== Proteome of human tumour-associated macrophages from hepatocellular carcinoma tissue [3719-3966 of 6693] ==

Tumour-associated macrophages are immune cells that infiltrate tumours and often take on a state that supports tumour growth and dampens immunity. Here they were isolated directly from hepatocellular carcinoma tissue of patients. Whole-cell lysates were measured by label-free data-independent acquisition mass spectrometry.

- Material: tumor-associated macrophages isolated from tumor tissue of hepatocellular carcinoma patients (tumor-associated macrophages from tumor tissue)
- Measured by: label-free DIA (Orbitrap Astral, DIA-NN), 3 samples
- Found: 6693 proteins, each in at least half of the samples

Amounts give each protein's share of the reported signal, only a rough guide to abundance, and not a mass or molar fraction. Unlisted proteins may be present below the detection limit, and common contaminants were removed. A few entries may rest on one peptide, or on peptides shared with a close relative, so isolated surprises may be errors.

gene_name	protein_name	abundance (ppm)
DERL1	Derlin-1	22
DLGAP4	Disks large-associated protein 4	22
ASAP1	Arf-GAP with SH3 domain, ANK repeat and PH domain-containing protein 1	22
UPP2	Uridine phosphorylase 2	22
ECI2	Enoyl-CoA delta isomerase 2	22
CHD5	Chromodomain-helicase-DNA-binding protein 5	22
AP3D1	AP-3 complex subunit delta	22
NSRP1	Nuclear speckle splicing regulatory protein 1	22
STX4	Syntaxin-4	22
INO80C	INO80 complex subunit C	22
MAP4K4	Mitogen-activated protein kinase kinase kinase kinase 4	22
PPL	Periplakin	22
IFRD2	Interferon-related developmental regulator 2	22
THBD	Thrombomodulin	22
DHX8	ATP-dependent RNA helicase DHX8	22
RTL5	Retrotransposon Gag-like protein 5	22
CUL1	Cullin-1	22
TNFRSF1B	Tumor necrosis factor receptor superfamily member 1B	22
WASH6P	WAS protein family homolog 6	22
MYO5A	Unconventional myosin-Va	22
POP7	Ribonuclease P protein subunit p20	22
ALG2	Alpha-1,3/1,6-mannosyltransferase ALG2	22
RENBP	N-acylglucosamine 2-epimerase	22
POGZ	Pogo transposable element with ZNF domain	22
VWA8	von Willebrand factor A domain-containing protein 8	22
SERPINB10	Serpin B10	22
CUL4B	Cullin 4B	22
GPATCH11	G patch domain-containing protein 11	22
CDKN1A	Cyclin-dependent kinase inhibitor 1	22
ZFPL1	Zinc finger protein-like 1	22
NT5C	5'(3')-deoxyribonucleotidase, cytosolic type	22
RHOT2	Mitochondrial Rho GTPase 2	22
ATP6V1C2	V-type proton ATPase subunit C 2	22
DDX51	ATP-dependent RNA helicase DDX51	22
PYGM	Glycogen phosphorylase, muscle form	22
HSD17B11	Estradiol 17-beta-dehydrogenase 11	22
RALBP1	RalA-binding protein 1	22
HIGD2A	HIG1 domain family member 2A, mitochondrial	22
ELMO1	Engulfment and cell motility protein 1	22
CXCL9	C-X-C motif chemokine 9	22
GATB	Glutamyl-tRNA(Gln) amidotransferase subunit B, mitochondrial	22
CMPK2	UMP-CMP kinase 2, mitochondrial	22
RAB7B	Ras-related protein Rab-7b	22
CFAP100	Cilia- and flagella-associated protein 100	21
PAAF1	Proteasomal ATPase-associated factor 1	21
DNAJB9	DnaJ homolog subfamily B member 9	21
SNF8	Vacuolar-sorting protein SNF8	21
EDEM1	ER degradation-enhancing alpha-mannosidase-like protein 1	21
MAD2L1	Mitotic spindle assembly checkpoint protein MAD2A	21
ATP11A	Phospholipid-transporting ATPase IH	21
FLAD1	FAD synthase	21
SHFL	Shiftless antiviral inhibitor of ribosomal frameshifting protein	21
VPS36	Vacuolar protein-sorting-associated protein 36	21
CACTIN	Splicing factor Cactin	21
APOA4	Apolipoprotein A-IV	21
ITPRID2	Protein ITPRID2	21
PPFIA1	Liprin-alpha-1	21
MSL3	MSL complex subunit 3	21
WBP4	WW domain-binding protein 4	21
RBPJ	Recombining binding protein suppressor of hairless	21
MRGBP	MRG/MORF4L-binding protein	21
VPS26C	Vacuolar protein sorting-associated protein 26C	21
ARHGAP26	Rho GTPase-activating protein 26	21
RASL10B	Ras-like protein family member 10B	21
CPPED1	Serine/threonine-protein phosphatase CPPED1	21
DNAJC17	DnaJ homolog subfamily C member 17	21
GTF3C3	General transcription factor 3C polypeptide 3	21
FCAR	Immunoglobulin alpha Fc receptor	21
PFAS	Phosphoribosylformylglycinamidine synthase	21
ACTR5	Actin-related protein 5	21
GMEB1	Glucocorticoid modulatory element-binding protein 1	21
EXD2	Exonuclease 3'-5' domain-containing protein 2	21
CCDC90B	Coiled-coil domain-containing protein 90B, mitochondrial	21
SORBS1	Sorbin and SH3 domain-containing protein 1	21
GOLPH3	Golgi phosphoprotein 3	21
CLPTM1	Putative lipid scramblase CLPTM1	21
RNASE2	Non-secretory ribonuclease	21
BRD7	Bromodomain containing 7	21
STAT6	Signal transducer and activator of transcription 6	21
RTF2	Replication termination factor 2	21
PPFIA3	Liprin-alpha-3	21
MAP7D3	MAP7 domain-containing protein 3	21
CEP43	Centrosomal protein 43	21
ZNF687	Zinc finger protein 687	21
BICD2	Protein bicaudal D homolog 2	21
MRPL51	Large ribosomal subunit protein mL51	21
CDK2AP1	Cyclin-dependent kinase 2-associated protein 1	21
BAZ2A	Bromodomain adjacent to zinc finger domain protein 2A	21
CDK2	Cyclin-dependent kinase 2	21
HSPB8	Heat shock protein family B (small) member 8	21
LAIR1	Leukocyte associated immunoglobulin like receptor 1	21
ELP1	Elongator complex protein 1	21
GPT2	Alanine aminotransferase 2	21
GNMT	Glycine N-methyltransferase	21
DBR1	Lariat debranching enzyme	21
INIP	SOSS complex subunit C	21
DHTKD1	2-oxoadipate dehydrogenase complex component E1	21
CCDC88B	Coiled-coil domain-containing protein 88B	21
AGPAT5	1-acyl-sn-glycerol-3-phosphate acyltransferase epsilon	21
TRIP12	E3 ubiquitin-protein ligase	21
SETD7	Histone-lysine N-methyltransferase SETD7	21
TMEM63A	Mechanosensitive cation channel TMEM63A	21
RTF1	RNA polymerase-associated protein RTF1 homolog	21
ROCK1	Rho-associated protein kinase 1	21
MYMX	Protein myomixer	21
GEMIN4	Gem-associated protein 4	21
MED18	Mediator of RNA polymerase II transcription subunit 18	21
MTPAP	Poly(A) RNA polymerase, mitochondrial	21
IQCB1	IQ calmodulin-binding motif-containing protein 1	21
TMEM30A	Cell cycle control protein 50A	21
CSNK1A1L	Casein kinase I isoform alpha-like	21
COMMD3-BMI1	Polycomb complex protein BMI-1	21
SEC23A	Protein transport protein Sec23A	21
B3GLCT	Beta-1,3-glucosyltransferase	21
GIT1	ARF GTPase-activating protein GIT1	21
LUZP1	Leucine zipper protein 1	21
MT-ND2	NADH-ubiquinone oxidoreductase chain 2	21
FGR	Tyrosine-protein kinase Fgr	21
GALNT6	Polypeptide N-acetylgalactosaminyltransferase 6	21
TMEM171	Transmembrane protein 171	21
XAB2	Pre-mRNA-splicing factor SYF1	21
AGRN	Agrin	21
GYS1	Glycogen [starch] synthase, muscle	21
GPALPP1	GPALPP motifs-containing protein 1	21
RAB3GAP1	Rab3 GTPase-activating protein catalytic subunit	21
WDR81	WD repeat-containing protein 81	21
MARS1	Methionine--tRNA ligase, cytoplasmic	21
NF2	Merlin	21
MYL1	Myosin light chain 1/3, skeletal muscle isoform	21
MYO1G	Unconventional myosin-Ig	21
TSR1	Pre-rRNA-processing protein TSR1 homolog	21
DDX31	ATP-dependent DNA helicase DDX31	21
SLC4A8	Electroneutral sodium bicarbonate exchanger 1	21
NELFCD	Negative elongation factor C/D	21
WDR82	WD repeat-containing protein 82	21
BRD2	Bromodomain-containing protein 2	21
FHL1	Four and a half LIM domains 1	21
THEM4	Acyl-coenzyme A thioesterase THEM4	21
ERGIC1	Endoplasmic reticulum-Golgi intermediate compartment protein 1	21
LRP8	Low-density lipoprotein receptor-related protein 8	21
ITGA4	Integrin alpha-4	20
MRPS34	Small ribosomal subunit protein mS34	20
ANAPC16	Anaphase-promoting complex subunit 16	20
IRAK3	Interleukin-1 receptor-associated kinase 3	20
AP3M1	AP-3 complex subunit mu-1	20
TUBB2A	Tubulin beta-2A chain	20
TMT1A	Thiol S-methyltransferase TMT1A	20
TAF4	Transcription initiation factor TFIID subunit 4	20
TXLNA	Alpha-taxilin	20
LDAH	Lipid droplet-associated hydrolase	20
SNX14	Sorting nexin-14	20
FAM47C	Putative protein FAM47C	20
SYS1	Protein SYS1 homolog	20
TMED3	Transmembrane emp24 domain-containing protein 3	20
CCNK	Cyclin-K	20
CLN5	Bis(monoacylglycero)phosphate synthase CLN5	20
C7	Complement component C7	20
POLRMT	DNA-directed RNA polymerase, mitochondrial	20
HMG20B	SWI/SNF-related matrix-associated actin-dependent regulator of chromatin subfamily E member 1-related	20
HACD3	Very-long-chain (3R)-3-hydroxyacyl-CoA dehydratase 3	20
TMTC3	Protein O-mannosyl-transferase TMTC3	20
MTERF3	Transcription termination factor 3, mitochondrial	20
TMEM87B	Transmembrane protein 87B	20
CYFIP1	Cytoplasmic FMR1-interacting protein 1	20
PIH1D1	PIH1 domain-containing protein 1	20
HIRA	Protein HIRA	20
MID1IP1	Mid1-interacting protein 1	20
ATXN2	Ataxin 2	20
MPHOSPH8	M-phase phosphoprotein 8	20
ARHGAP4	Rho GTPase-activating protein 4	20
OPLAH	5-oxoprolinase	20
SLC30A7	Zinc transporter 7	20
CORO2B	Coronin-2B	20
IQCC	IQ domain-containing protein C	20
CASP1	Caspase-1	20
MRFAP1	MORF4 family-associated protein 1	20
KBTBD8	Kelch repeat and BTB domain containing 8	20
SNAPIN	SNARE-associated protein Snapin	20
COASY	Bifunctional coenzyme A synthase	20
MIA2	Melanoma inhibitory activity protein 2	20
SIRT2	NAD-dependent protein deacetylase sirtuin-2	20
HYI	Putative hydroxypyruvate isomerase	20
ACAD10	Acyl-CoA dehydrogenase family member 10	20
RNF32	RING finger protein 32	20
DHFR	Dihydrofolate reductase	20
MVD	Diphosphomevalonate decarboxylase	20
CCDC15	Coiled-coil domain-containing protein 15	20
ZSCAN4	Zinc finger and SCAN domain-containing protein 4	20
FECH	Ferrochelatase, mitochondrial	20
BRD3	Bromodomain-containing protein 3	20
FARP2	FERM, ARH/RhoGEF and pleckstrin domain protein 2	20
CTH	Cystathionine gamma-lyase	20
GABPA	GA-binding protein alpha chain	20
ATF7IP	Activating transcription factor 7-interacting protein 1	20
GTF2A2	Transcription initiation factor IIA subunit 2	20
UTP20	Small subunit processome component 20 homolog	20
MINK1	Misshapen-like kinase 1	20
HACL1	2-hydroxyacyl-CoA lyase 1	20
MRPL32	Large ribosomal subunit protein bL32m	20
TLK1	Serine/threonine-protein kinase tousled-like 1	20
BIN2	Bridging integrator 2	20
ARAP1	Arf-GAP with Rho-GAP domain, ANK repeat and PH domain-containing protein 1	20
SEC24D	Protein transport protein Sec24D	20
TFDP1	Transcription factor Dp-1	20
TAF5	Transcription initiation factor TFIID subunit 5	20
COX16	Cytochrome c oxidase assembly protein COX16 homolog, mitochondrial	20
ARID3A	AT-rich interactive domain-containing protein 3A	20
NCKAP1L	Nck-associated protein 1-like	20
SGPL1	Sphingosine-1-phosphate lyase 1	20
TMEM50A	Transmembrane protein 50A	20
DIMT1	Dimethyladenosine transferase	20
PDE4DIP	Phosphodiesterase 4D interacting protein	20
RAI1	Retinoic acid-induced protein 1	20
NELFA	Negative elongation factor A	20
MRPS14	Small ribosomal subunit protein uS14m	20
RABGGTA	Geranylgeranyl transferase type-2 subunit alpha	20
GTF3C4	General transcription factor 3C polypeptide 4	20
RSRC1	Arginine and serine rich coiled-coil 1	20
ARAF	Serine/threonine-protein kinase A-Raf	20
TSN	Translin	20
GALNT12	Polypeptide N-acetylgalactosaminyltransferase 12	20
INPP5D	Phosphatidylinositol 3,4,5-trisphosphate 5-phosphatase 1	20
CCDC175	Coiled-coil domain containing 175	20
TAF9B	Transcription initiation factor TFIID subunit 9B	20
CMSS1	Protein CMSS1	20
ARHGAP30	Rho GTPase-activating protein 30	20
LZTFL1	Leucine zipper transcription factor-like protein 1	20
UBA5	UFM1-activating enzyme	20
RFC2	Replication factor C subunit 2	20
ATP2C1	Calcium-transporting ATPase type 2C member 1	20
PIGBOS1	Protein PIGBOS1	20
IL1RAP	Interleukin-1 receptor accessory protein	20
DNMT3A	DNA (cytosine-5-)-methyltransferase	20
NTPCR	Cancer-related nucleoside-triphosphatase	20
C5AR1	C5a anaphylatoxin chemotactic receptor 1	20
CNBP	CCHC-type zinc finger nucleic acid binding protein	20
MAGED2	Melanoma-associated antigen D2	20
UNC45A	Protein unc-45 homolog A	20
PIP4K2C	Phosphatidylinositol 5-phosphate 4-kinase type-2 gamma	20
KIF2A	Kinesin-like protein KIF2A	20
TCF20	Transcription factor 20	20
ITM2B	Integral membrane protein 2B	20
RBM7	RNA-binding protein 7	19
YKT6	Synaptobrevin homolog YKT6	19
FASTKD2	FAST kinase domain-containing protein 2, mitochondrial	19
GCLM	Glutamate--cysteine ligase regulatory subunit	19
CDK13	Cyclin-dependent kinase 13	19
PTPN2	Tyrosine-protein phosphatase non-receptor type 2	19